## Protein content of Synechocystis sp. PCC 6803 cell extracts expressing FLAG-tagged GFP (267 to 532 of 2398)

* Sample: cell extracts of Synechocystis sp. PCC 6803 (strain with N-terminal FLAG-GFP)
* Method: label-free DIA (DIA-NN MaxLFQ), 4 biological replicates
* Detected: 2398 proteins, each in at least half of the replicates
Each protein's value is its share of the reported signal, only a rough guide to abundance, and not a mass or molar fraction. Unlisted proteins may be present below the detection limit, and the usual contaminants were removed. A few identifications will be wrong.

267. ssr1528, Ssr1528 protein	0.037%
268. gap1, Glyceraldehyde-3-phosphate dehydrogenase 1	0.036%
269. leuD, 3-isopropylmalate dehydratase small subunit	0.036%
270. ppc, Phosphoenolpyruvate carboxylase	0.035%
271. slr0013, Slr0013 protein	0.035%
272. ndhH, NAD(P)H-quinone oxidoreductase subunit H	0.035%
273. gltA, Citrate synthase	0.035%
274. fabI, Enoyl-[acyl-carrier-protein] reductase [NADH] FabI	0.035%
275. sll1961, Sll1961 protein	0.035%
276. hisD, Histidinol dehydrogenase	0.035%
277. slr1150, Slr1150 protein	0.035%
278. slr0042, Slr0042 protein	0.035%
279. slr1763, Slr1763 protein	0.034%
280. gatC, Glutamyl-tRNA(Gln) amidotransferase subunit C	0.034%
281. sll1380, Sll1380 protein	0.034%
282. slr0600, Slr0600 protein	0.034%
283. rpmE, Large ribosomal subunit protein bL31	0.034%
284. slr0821, Putative sulfur carrier protein slr0821	0.034%
285. glyQ, Glycine--tRNA ligase alpha subunit	0.033%
286. slr1600, Slr1600 protein	0.033%
287. rpsU, Small ribosomal subunit protein bS21	0.033%
288. folB, Probable dihydroneopterin aldolase	0.033%
289. nusA, Transcription termination/antitermination protein NusA	0.033%
290. slr0552, Slr0552 protein	0.033%
291. carA, Carbamoyl phosphate synthase small chain	0.033%
292. slr2018, Slr2018 protein	0.032%
293. prlC, oligopeptidase A	0.032%
294. argD, Acetylornithine aminotransferase	0.032%
295. pgm, Phosphoglucomutase	0.032%
296. sll0408, Putative thylakoid lumen peptidyl-prolyl cis-trans isomerase sll0408	0.032%
297. fabF, 3-oxoacyl-[acyl-carrier-protein] synthase 2	0.032%
298. gltD, NADH-glutamate synthase small subunit	0.032%
299. leuB, 3-isopropylmalate dehydrogenase	0.032%
300. atpB, ATP synthase subunit a	0.032%
301. clpP2, ATP-dependent Clp protease proteolytic subunit 2	0.031%
302. dapF, Diaminopimelate epimerase	0.031%
303. slr0049, Carboxyaminopropylagmatine dehydrogenase	0.031%
304. cphA, Cyanophycin synthetase	0.031%
305. aroA, 3-phosphoshikimate 1-carboxyvinyltransferase	0.031%
306. purA, Adenylosuccinate synthetase	0.031%
307. nusG, Transcription termination/antitermination protein NusG	0.031%
308. glgB, 1,4-alpha-glucan branching enzyme GlgB	0.031%
309. aspS, Aspartate--tRNA(Asp/Asn) ligase	0.031%
310. ssb, Single-stranded DNA-binding protein 1	0.031%
311. glgA2, Probable glycogen synthase 2	0.031%
312. petB, Cytochrome b6	0.03%
313. argH, Argininosuccinate lyase	0.03%
314. prc, Carboxyl-terminal protease	0.03%
315. slr1139, Thioredoxin-like protein slr1139	0.03%
316. slr1220, Slr1220 protein	0.03%
317. leuC, 3-isopropylmalate dehydratase large subunit	0.03%
318. ggpS, Glucosylglycerol-phosphate synthase	0.03%
319. slr0841, Slr0841 protein	0.03%
320. flpA, Protein FLAP1 homolog A	0.03%
321. sll0395, Sll0395 protein	0.03%
322. sll0735, Sll0735 protein	0.03%
323. cphB, Cyanophycinase	0.029%
324. rpsT, Small ribosomal subunit protein bS20	0.029%
325. slr1900, Slr1900 protein	0.029%
326. ssl0467, Ssl0467 protein	0.029%
327. thiC, Phosphomethylpyrimidine synthase	0.029%
328. ppsA, Phosphoenolpyruvate synthase	0.029%
329. sll1532, Sll1532 protein	0.029%
330. ureC, Urease subunit alpha	0.029%
331. carB, Carbamoyl phosphate synthase large chain	0.029%
332. slr0731, Slr0731 protein	0.029%
333. ssl3291, Ssl3291 protein	0.029%
334. trpB, Tryptophan synthase beta chain	0.029%
335. sll0039, CheY subfamily	0.028%
336. slr1259, Slr1259 protein	0.028%
337. amiA, N-acetylmuramoyl-L-alanine amidase	0.028%
338. sll1188, Sll1188 protein	0.028%
339. argZ, Bifunctional arginine dihydrolase/ornithine cyclodeaminase ArgZ	0.028%
340. ispG, 4-hydroxy-3-methylbut-2-en-1-yl diphosphate synthase (ferredoxin)	0.028%
341. prs, Ribose-phosphate pyrophosphokinase	0.028%
342. drgA, Protein DrgA	0.028%
343. slr1322, Metalloprotease slr1322	0.028%
344. dfa1, Diflavin flavoprotein A 1	0.028%
345. slr0443, Slr0443 protein	0.028%
346. glnH/glnP, Glutamine-binding periplasmic protein/glutamine transport system permease protein	0.027%
347. slr7024, Slr7024 protein	0.027%
348. lig, DNA ligase	0.027%
349. asd, Aspartate-semialdehyde dehydrogenase	0.027%
350. dnaK3, Chaperone protein dnaK3	0.027%
351. sll1863, Sll1863 protein	0.027%
352. purL, Phosphoribosylformylglycinamidine synthase subunit PurL	0.027%
353. sll1526, Uncharacterized protein sll1526	0.027%
354. petC2, Cytochrome b6-f complex iron-sulfur subunit 2	0.027%
355. cysM, Cysteine synthase	0.027%
356. slr0650, Slr0650 protein	0.027%
357. hisC, Histidinol-phosphate aminotransferase	0.027%
358. degT, Pleiotropic regulatory protein	0.027%
359. slr1205, Ferredoxin component	0.027%
360. dxs, 1-deoxy-D-xylulose-5-phosphate synthase	0.027%
361. hom, Homoserine dehydrogenase	0.027%
362. sll0540, Sll0540 protein	0.026%
363. slr6012, Slr6012 protein	0.026%
364. purF, Amidophosphoribosyltransferase	0.026%
365. trpS, Tryptophan--tRNA ligase	0.026%
366. fusB, Elongation factor G 2	0.026%
367. rplY, Large ribosomal subunit protein bL25	0.026%
368. proS, Proline--tRNA ligase	0.026%
369. recA, Protein RecA	0.026%
370. gyrA, DNA gyrase subunit A	0.026%
371. pyrG, CTP synthase	0.026%
372. slr0374, Cell division cycle protein	0.026%
373. sll0422, Isoaspartyl peptidase/L-asparaginase	0.026%
374. pyk2, Pyruvate kinase 2	0.026%
375. arcC, Carbamate kinase	0.026%
376. slr1619, Rhamnosyl O-methyltransferase	0.025%
377. slr0869, Slr0869 protein	0.025%
378. ilvG, Acetolactate synthase	0.025%
379. slr0106, Slr0106 protein	0.025%
380. prfA, Peptide chain release factor 1	0.025%
381. sll0830, Elongation factor G-like protein	0.025%
382. slr1859, Anti-sigma factor antagonist	0.025%
383. slr0058, Slr0058 protein	0.025%
384. dnaK1, Chaperone protein dnaK1	0.025%
385. pilM, Membrane protein	0.025%
386. sll0755, Putative peroxiredoxin sll0755	0.025%
387. sll1306, Sll1306 protein	0.025%
388. sll1783, Uncharacterized protein sll1783	0.025%
389. minD, Septum site-determining protein MinD	0.024%
390. proC, Pyrroline-5-carboxylate reductase	0.024%
391. slr1266, Slr1266 protein	0.024%
392. fda, Fructose-bisphosphate aldolase class 1	0.024%
393. dxr, 1-deoxy-D-xylulose 5-phosphate reductoisomerase	0.024%
394. ileS, Isoleucine--tRNA ligase	0.024%
395. sll0887, Sll0887 protein	0.024%
396. gyrB, DNA gyrase subunit B	0.024%
397. leuA, 2-isopropylmalate synthase	0.024%
398. slr0848, Slr0848 protein	0.024%
399. slr0876, Slr0876 protein	0.023%
400. infB, Translation initiation factor IF-2	0.023%
401. slr1470, Slr1470 protein	0.023%
402. ssr3341, Ssr3341 protein	0.023%
403. gst1, Glutathione S-transferase	0.023%
404. slr1301, Slr1301 protein	0.023%
405. chlN, Light-independent protochlorophyllide reductase subunit N	0.023%
406. slr2024, CheY subfamily	0.023%
407. argF, Ornithine carbamoyltransferase	0.023%
408. rre1, Response regulator Rre1	0.023%
409. argB, Acetylglutamate kinase	0.023%
410. sll1021, Flotillin family inner membrane protein sll1021	0.023%
411. rnd, Ribonuclease D	0.023%
412. hisG, ATP phosphoribosyltransferase	0.023%
413. dapB, 4-hydroxy-tetrahydrodipicolinate reductase	0.023%
414. slr1944, Slr1944 protein	0.022%
415. cpcT, Chromophore lyase CpcT/CpeT	0.022%
416. slr1908, Slr1908 protein	0.022%
417. fur, Ferric uptake regulation protein	0.022%
418. slr0442, Slr0442 protein	0.022%
419. sll0051, Sll0051 protein	0.022%
420. cysK, Cysteine synthase	0.022%
421. natB, Periplasmic binding protein of ABC transporter for natural amino acids	0.022%
422. cefD, Isopenicillin N epimerase	0.022%
423. purC, Phosphoribosylaminoimidazole-succinocarboxamide synthase	0.022%
424. phaB, Acetoacetyl-CoA reductase	0.022%
425. sll5034, Sll5034 protein	0.022%
426. gdhA, NADP-specific glutamate dehydrogenase	0.022%
427. secA, Protein translocase subunit SecA	0.022%
428. futA1, Iron uptake protein A1	0.022%
429. cpcS2, Chromophore lyase CpcS/CpeS 2	0.022%
430. ychF, Ribosome-binding ATPase YchF	0.021%
431. gst, Glutathione S-transferase	0.021%
432. rnj, Ribonuclease J	0.021%
433. sll0173, Virginiamycin B lyase	0.021%
434. hemA, Glutamyl-tRNA reductase	0.021%
435. murG, UDP-N-acetylglucosamine--N-acetylmuramyl-(pentapeptide) pyrophosphoryl-undecaprenol N-acetylglucosamine transferase	0.021%
436. slr1970, Slr1970 protein	0.021%
437. pbsA1, Heme oxygenase 1	0.021%
438. slr1260, Slr1260 protein	0.021%
439. slr1409, WD repeat-containing protein slr1409	0.021%
440. atpF, ATP synthase subunit b	0.021%
441. raf1, RuBisCO accumulation factor 1	0.021%
442. sll0553, Sll0553 protein	0.021%
443. rpsQ, Small ribosomal subunit protein uS17	0.021%
444. sll0180, Sll0180 protein	0.021%
445. slr1958, Slr1958 protein	0.021%
446. sll1201, Sll1201 protein	0.021%
447. sll7086, Uncharacterized protein	0.02%
448. sll1491, Uncharacterized WD repeat-containing protein sll1491	0.02%
449. ndhK1, NAD(P)H-quinone oxidoreductase subunit K 1	0.02%
450. sll0381, Sll0381 protein	0.02%
451. slr1103, Slr1103 protein	0.02%
452. slr0073, Sensory transduction histidine kinase	0.02%
453. slr1273, Slr1273 protein	0.02%
454. slr0708, Slr0708 protein	0.02%
455. sll0108, Putative ammonium transporter sll0108	0.02%
456. rpoZ, DNA-directed RNA polymerase subunit omega	0.02%
457. gpsA, Glycerol-3-phosphate dehydrogenase [NAD(P)+]	0.02%
458. me, Malic enzyme	0.02%
459. gspE, General secretion pathway protein E	0.02%
460. sll0185, Sll0185 protein	0.02%
461. ftsH4, ATP-dependent zinc metalloprotease FtsH 4	0.02%
462. slr1982, CheY subfamily	0.02%
463. ssr0332, Ssr0332 protein	0.02%
464. ftsH3, ATP-dependent zinc metalloprotease FtsH 3	0.02%
465. slr2070, Slr2070 protein	0.02%
466. ssl2296, Putative pterin-4-alpha-carbinolamine dehydratase	0.02%
467. slr1968, Slr1968 protein	0.02%
468. comB, Probable 2-phosphosulfolactate phosphatase	0.019%
469. trpE, Anthranilate synthase component 1	0.019%
470. rfbM, GDP-mannose pyrophosphorylase	0.019%
471. dapA, 4-hydroxy-tetrahydrodipicolinate synthase	0.019%
472. slr1140, 3-amino-5-hydroxybenzoic acid synthase	0.019%
473. gad, Glutamate decarboxylase	0.019%
474. slr0606, Slr0606 protein	0.019%
475. trpA, Tryptophan synthase alpha chain	0.019%
476. putA, Delta-1-pyrroline-5-carboxylate dehydrogenase	0.019%
477. speB1, N(1)-aminopropylagmatine ureohydrolase	0.019%
478. ssl3044, Hydrogenase component	0.019%
479. slr1505, Slr1505 protein	0.019%
480. gshB, Glutathione synthetase	0.019%
481. mtnP, S-methyl-5'-thioadenosine phosphorylase	0.019%
482. pyrD, Dihydroorotate dehydrogenase (quinone)	0.019%
483. gpx1, Hydroperoxy fatty acid reductase gpx1	0.019%
484. sll1388, Universal stress protein Sll1388	0.019%
485. slr0038, Slr0038 protein	0.018%
486. sll1825, Aklaviketone reductase	0.018%
487. bvdR, Biliverdin reductase	0.018%
488. slr1207, Slr1207 protein	0.018%
489. murF, UDP-N-acetylmuramoyl-tripeptide--D-alanyl-D-alanine ligase	0.018%
490. ilvB, Acetolactate synthase	0.018%
491. ureB, Urease subunit beta	0.018%
492. slr1694, Activator of photopigment and puc expression	0.018%
493. sll0314, Sll0314 protein	0.018%
494. fbp, Fructose-1,6-bisphosphatase class 1	0.018%
495. ycf48, Photosystem II assembly lipoprotein Ycf48	0.018%
496. purM, Phosphoribosylformylglycinamidine cyclo-ligase	0.018%
497. gltX, Glutamate--tRNA ligase	0.018%
498. glmS, Glutamine--fructose-6-phosphate aminotransferase [isomerizing]	0.018%
499. sll0997, Probable thylakoid lumen protein sll0997	0.018%
500. crtE, Geranylgeranyl pyrophosphate synthase	0.018%
501. pqqE, Protease	0.018%
502. slr0583, Slr0583 protein	0.018%
503. serS, Serine--tRNA ligase	0.018%
504. slr0645, Slr0645 protein	0.018%
505. slr0677, Putative biopolymer transport protein ExbB-like 2	0.018%
506. glgA1, Glycogen synthase 1	0.018%
507. hisA, 1-(5-phosphoribosyl)-5-[(5-phosphoribosylamino)methylideneamino] imidazole-4-carboxamide isomerase	0.018%
508. slr0075, Probable ATP-dependent transporter slr0075	0.017%
509. leuS, Leucine--tRNA ligase	0.017%
510. slr1909, NarL subfamily	0.017%
511. slr1590, Slr1590 protein	0.017%
512. slr2005, Slr2005 protein	0.017%
513. slr1686, Slr1686 protein	0.017%
514. slr1240, Slr1240 protein	0.017%
515. murE, UDP-N-acetylmuramoyl-L-alanyl-D-glutamate--2,6-diaminopimelate ligase	0.017%
516. slr1338, Slr1338 protein	0.017%
517. slr1110, Slr1110 protein	0.017%
518. aroB, 3-dehydroquinate synthase	0.017%
519. purQ, Phosphoribosylformylglycinamidine synthase subunit PurQ	0.017%
520. bipA, Large ribosomal subunit assembly factor BipA	0.017%
521. ftrV, Ferredoxin-thioredoxin reductase, variable chain	0.017%
522. slr1334, Slr1334 protein	0.017%
523. petE, Plastocyanin	0.017%
524. gpmB, Phosphoglycerate mutase	0.017%
525. sll1537, Sll1537 protein	0.017%
526. infC, Translation initiation factor IF-3	0.017%
527. slr0148, Ferredoxin	0.017%
528. phaA, Acetyl-CoA acetyltransferase	0.016%
529. mcpA, Methyl-accepting chemotaxis protein	0.016%
530. sll0446, Sll0446 protein	0.016%
531. sll0319, Sll0319 protein	0.016%
532. ndhO, NAD(P)H-quinone oxidoreductase subunit O	0.016%